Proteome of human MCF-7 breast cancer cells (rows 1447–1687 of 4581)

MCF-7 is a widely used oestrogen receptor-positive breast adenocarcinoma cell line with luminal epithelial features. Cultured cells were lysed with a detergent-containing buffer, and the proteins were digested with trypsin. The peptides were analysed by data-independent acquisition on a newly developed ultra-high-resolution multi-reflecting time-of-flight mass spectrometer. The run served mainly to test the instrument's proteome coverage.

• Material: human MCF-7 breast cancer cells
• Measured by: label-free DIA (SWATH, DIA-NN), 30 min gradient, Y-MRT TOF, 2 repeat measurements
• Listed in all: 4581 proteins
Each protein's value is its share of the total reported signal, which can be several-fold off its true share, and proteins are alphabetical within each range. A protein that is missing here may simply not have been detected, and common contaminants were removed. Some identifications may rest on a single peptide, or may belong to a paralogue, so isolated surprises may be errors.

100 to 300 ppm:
gene	name
ADH5	Alcohol dehydrogenase class-3
ADRM1	Proteasomal ubiquitin receptor ADRM1
AP3S1	AP-3 complex subunit sigma-1
BYSL	Bystin
CCS	Copper chaperone for superoxide dismutase
CNOT1	CCR4-NOT transcription complex subunit 1
CPOX	Oxygen-dependent coproporphyrinogen-III oxidase, mitochondrial
CPT2	Carnitine O-palmitoyltransferase 2, mitochondrial
CSNK1D	Casein kinase I isoform delta
CUL1	Cullin-1
CWF19L1	CWF19-like protein 1
CYB5R1	NADH-cytochrome b5 reductase 1
DHPS	Deoxyhypusine synthase
DKC1	H/ACA ribonucleoprotein complex subunit DKC1
DNAJC7	DnaJ homolog subfamily C member 7
EXOSC6	Exosome complex component MTR3
FAH	Fumarylacetoacetase
FBXO22	F-box only protein 22
FLII	Protein flightless-1 homolog
GPD1L	Glycerol-3-phosphate dehydrogenase 1-like protein
HID1	Protein HID1
HUWE1	E3 ubiquitin-protein ligase HUWE1
IAH1	Isoamyl acetate-hydrolyzing esterase 1 homolog
IARS2	Isoleucine--tRNA ligase, mitochondrial
IDI1	Isopentenyl-diphosphate Delta-isomerase 1
KPNA4	Importin subunit alpha-3
LARP4B	La-related protein 4B
LIG1	DNA ligase 1
LYPLAL1	Lysophospholipase-like protein 1
ME1	NADP-dependent malic enzyme
MMAB	Corrinoid adenosyltransferase MMAB
MPST	3-mercaptopyruvate sulfurtransferase
MRPL9	Large ribosomal subunit protein bL9m
MRPS5	Small ribosomal subunit protein uS5m
MTFP1	Mitochondrial fission process protein 1
MYO5C	Unconventional myosin-Vc
NDUFB9	NADH dehydrogenase [ubiquinone] 1 beta subcomplex subunit 9
NIPSNAP2	Protein NipSnap homolog 2
NNT	NAD(P) transhydrogenase, mitochondrial
NPTN	Neuroplastin
NSD3	Histone-lysine N-methyltransferase NSD3
NT5DC2	5'-nucleotidase domain-containing protein 2
OGDH	2-oxoglutarate dehydrogenase complex component E1
PDS5B	Sister chromatid cohesion protein PDS5 homolog B
PQBP1	Polyglutamine-binding protein 1
PTRH2	Peptidyl-tRNA hydrolase 2, mitochondrial
RANBP2	E3 SUMO-protein ligase RanBP2
RBBP9	Serine hydrolase RBBP9
SCAMP3	Secretory carrier-associated membrane protein 3
SEPHS1	Selenide, water dikinase 1
SHMT1	Serine hydroxymethyltransferase, cytosolic
TCOF1	Treacle protein
THOC1	THO complex subunit 1
TMEM70	Transmembrane protein 70, mitochondrial
TNPO3	Transportin-3
TOM1	Target of Myb1 membrane trafficking protein
TRIM33	E3 ubiquitin-protein ligase TRIM33
TSR1	Pre-rRNA-processing protein TSR1 homolog
UBL5	Ubiquitin-like protein 5
UBR4	E3 ubiquitin-protein ligase UBR4
ZFPL1	Zinc finger protein-like 1

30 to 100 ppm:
gene_name	protein_name
AAMP	Angio-associated migratory cell protein
ABAT	4-aminobutyrate aminotransferase, mitochondrial
ACADSB	Short/branched chain specific acyl-CoA dehydrogenase, mitochondrial
ADSS2	Adenylosuccinate synthetase isozyme 2
AHCYL1	S-adenosylhomocysteine hydrolase-like protein 1
AK6	Adenylate kinase isoenzyme 6
ALDH1B1	Aldehyde dehydrogenase X, mitochondrial
ALG8	Dolichyl pyrophosphate Glc1Man9GlcNAc2 alpha-1,3-glucosyltransferase
ARPC1B	Actin-related protein 2/3 complex subunit 1B
ATOX1	Copper transport protein ATOX1
ATP6V0A1	V-type proton ATPase 116 kDa subunit a 1
BMS1	Ribosome biogenesis protein BMS1 homolog
BOP1	Ribosome biogenesis protein BOP1
CARM1	Histone-arginine methyltransferase CARM1
CARS1	Cysteine--tRNA ligase, cytoplasmic
CELF1	CUGBP Elav-like family member 1
CERS2	Ceramide synthase 2
CHD8	Chromodomain-helicase-DNA-binding protein 8
CHMP3	Charged multivesicular body protein 3
CKAP4	Cytoskeleton-associated protein 4
CLPB	Mitochondrial disaggregase
CNPY2	Protein canopy homolog 2
COA3	Cytochrome c oxidase assembly factor 3 homolog, mitochondrial
COLGALT1	Procollagen galactosyltransferase 1
COPS3	COP9 signalosome complex subunit 3
COPS8	COP9 signalosome complex subunit 8
CPS1	Carbamoyl-phosphate synthase [ammonia], mitochondrial
CPSF3	Cleavage and polyadenylation specificity factor subunit 3
CSTF3	Cleavage stimulation factor subunit 3
CUL2	Cullin-2
CYB5A	Cytochrome b5
CYB5B	Cytochrome b5 type B
DCAF7	DDB1- and CUL4-associated factor 7
DCTN1	Dynactin subunit 1
DDX41	Probable ATP-dependent RNA helicase DDX41
DDX47	Probable ATP-dependent RNA helicase DDX47
DENR	Density-regulated protein
DHTKD1	2-oxoadipate dehydrogenase complex component E1
DNAAF5	Dynein axonemal assembly factor 5
DNAJC9	DnaJ homolog subfamily C member 9
DNMT1	DNA (cytosine-5)-methyltransferase 1
DR1	Protein Dr1
EEF1E1	Eukaryotic translation elongation factor 1 epsilon-1
EIF2AK2	Interferon-induced, double-stranded RNA-activated protein kinase
EIF2B3	Translation initiation factor eIF2B subunit gamma
EIF4A2	Eukaryotic initiation factor 4A-II
ENO2	Gamma-enolase
ENOPH1	Enolase-phosphatase E1
EPS8L2	Epidermal growth factor receptor kinase substrate 8-like protein 2
EXOSC2	Exosome complex component RRP4
FABP5	Fatty acid-binding protein 5
FAM120A	Constitutive coactivator of PPAR-gamma-like protein 1
FIP1L1	Pre-mRNA 3'-end-processing factor FIP1
FKBP5	Peptidyl-prolyl cis-trans isomerase FKBP5
FLOT2	Flotillin-2
FXR2	RNA-binding protein FXR2
GAPVD1	GTPase-activating protein and VPS9 domain-containing protein 1
GBA1	Lysosomal acid glucosylceramidase
GEMIN5	Gem-associated protein 5
GPX4	Phospholipid hydroperoxide glutathione peroxidase GPX4
HACD3	Very-long-chain (3R)-3-hydroxyacyl-CoA dehydratase 3
HLTF	Helicase-like transcription factor
IK	Protein Red
IPO9	Importin-9
JPT1	Jupiter microtubule associated homolog 1
KDM2A	Lysine-specific demethylase 2A
KLC2	Kinesin light chain 2
KPNA3	Importin subunit alpha-4
LAMP2	Lysosome-associated membrane glycoprotein 2
LANCL1	Glutathione S-transferase LANCL1
LARP7	La-related protein 7
LPCAT1	Lysophosphatidylcholine acyltransferase 1
LRBA	Lipopolysaccharide-responsive and beige-like anchor protein
LSM14A	Protein LSM14 homolog A
LSM2	U6 snRNA-associated Sm-like protein LSm2
MACROD1	ADP-ribose glycohydrolase MACROD1
MEPCE	7SK snRNA methylphosphate capping enzyme
MLEC	Malectin
MRGBP	MRG/MORF4L-binding protein
MRPL11	Large ribosomal subunit protein uL11m
MRPL13	Large ribosomal subunit protein uL13m
MRPL16	Large ribosomal subunit protein uL16m
MRPL24	Large ribosomal subunit protein uL24m
MRPL39	Large ribosomal subunit protein mL39
MRPL47	Large ribosomal subunit protein uL29m
MRPL50	Large ribosomal subunit protein mL50
MRPL53	Large ribosomal subunit protein mL53
MRPS10	Small ribosomal subunit protein uS10m
MRPS15	Small ribosomal subunit protein uS15m
MRPS16	Small ribosomal subunit protein bS16m
MRPS2	Small ribosomal subunit protein uS2m
MRPS33	Small ribosomal subunit protein mS33
MRPS7	Small ribosomal subunit protein uS7m
MYH10	Myosin-10
MYL1/MYL3	Myosin light chain 1/3, skeletal muscle isoform
NAA10	N-alpha-acetyltransferase 10
NAA25	N-alpha-acetyltransferase 25, NatB auxiliary subunit
NCBP2	Nuclear cap-binding protein subunit 2
NCKAP1	Nck-associated protein 1
NCSTN	Nicastrin
NEMF	Ribosome quality control complex subunit NEMF
NIF3L1	NIF3-like protein 1
NIT2	Omega-amidase NIT2
NOC2L	Nucleolar complex protein 2 homolog
NOL7	U3 small nucleolar RNA-associated protein NOL7
NRBP1	Nuclear receptor-binding protein
NUP160	Nuclear pore complex protein Nup160
NUP88	Nuclear pore complex protein Nup88
OGA	Protein O-GlcNAcase
P4HA1	Prolyl 4-hydroxylase subunit alpha-1
PCNP	PEST proteolytic signal-containing nuclear protein
PCYOX1L	Prenylcysteine oxidase 1-like
PDS5A	Sister chromatid cohesion protein PDS5 homolog A
PDXDC1	Pyridoxal-dependent decarboxylase domain-containing protein 1
PEX11B	Peroxisomal membrane protein 11B
PIGS	GPI-anchor transamidase component PIGS
PLAA	Phospholipase A-2-activating protein
PLBD2	Putative phospholipase B-like 2
PLP2	Proteolipid protein 2
PNKP	Bifunctional polynucleotide phosphatase/kinase
POLD1	DNA polymerase delta catalytic subunit
POLD2	DNA polymerase delta subunit 2
POLDIP2	Polymerase delta-interacting protein 2
POLE3	DNA polymerase epsilon subunit 3
POLR1D	DNA-directed RNA polymerases I and III subunit RPAC2
PPP1R7	Protein phosphatase 1 regulatory subunit 7
PRKAA1	5'-AMP-activated protein kinase catalytic subunit alpha-1
PRRC1	Protein PRRC1
PRRC2A	Protein PRRC2A
PRXL2A	Peroxiredoxin-like 2A
PSMD6	26S proteasome non-ATPase regulatory subunit 6
PSPH	Phosphoserine phosphatase
PTMA	Prothymosin alpha
RAB22A	Ras-related protein Rab-22A
RAB5A	Ras-related protein Rab-5A
RAB8A	Ras-related protein Rab-8A
RAE1	mRNA export factor RAE1
RAF1	RAF proto-oncogene serine/threonine-protein kinase
RMDN1	Regulator of microtubule dynamics protein 1
RMND1	Required for meiotic nuclear division protein 1 homolog
RPS29	Small ribosomal subunit protein uS14
RRBP1	Ribosome-binding protein 1
RRP12	RRP12-like protein
RTN4	Reticulon-4
SART3	Spliceosome associated factor 3, U4/U6 recycling protein
SCD	Stearoyl-CoA desaturase
SELENOF	Selenoprotein F
SF3B4	Splicing factor 3B subunit 4
SLC4A2	Anion exchange protein 2
SNRNP40	U5 small nuclear ribonucleoprotein 40 kDa protein
SPCS3	Signal peptidase complex subunit 3
SRPK2	SRSF protein kinase 2
STAG2	Cohesin subunit SA-2
STK26	Serine/threonine-protein kinase 26
STX17	Syntaxin-17
TBCD	Tubulin-specific chaperone D
TFAP2C	Transcription factor AP-2 gamma
THOC2	THO complex subunit 2
THUMPD1	THUMP domain-containing protein 1
TIMM44	Mitochondrial import inner membrane translocase subunit TIM44
TNKS1BP1	182 kDa tankyrase-1-binding protein
TRAPPC2L	Trafficking protein particle complex subunit 2-like protein
TSPYL5	Testis-specific Y-encoded-like protein 5
TSTD1	Thiosulfate:glutathione sulfurtransferase
U2AF1	Splicing factor U2AF 35 kDa subunit
U2SURP	U2 snRNP-associated SURP motif-containing protein
UBE2A	Ubiquitin-conjugating enzyme E2 A
UBE2C	Ubiquitin-conjugating enzyme E2 C
UBQLN1	Ubiquilin-1
UFL1	E3 UFM1-protein ligase 1
USP15	Ubiquitin carboxyl-terminal hydrolase 15
UTP4	U3 small nucleolar RNA-associated protein 4 homolog
VCL	Vinculin
VKORC1	Vitamin K epoxide reductase complex subunit 1
VPS51	Vacuolar protein sorting-associated protein 51 homolog
VRK1	Serine/threonine-protein kinase VRK1
WDR18	WD repeat-containing protein 18
WDR36	WD repeat-containing protein 36
XPO5	Exportin-5
YES1	Tyrosine-protein kinase Yes